Danio rerio A0A2R8Q837, Integrin beta

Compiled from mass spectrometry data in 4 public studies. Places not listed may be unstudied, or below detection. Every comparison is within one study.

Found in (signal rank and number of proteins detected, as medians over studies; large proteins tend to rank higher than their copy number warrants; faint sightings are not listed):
* larval trunk; #1400 of 5700 (1 study)
* larva; #1700 of 3700 (2 studies, 740 to 2700)
* eye; #1500 of 2700 (1 study)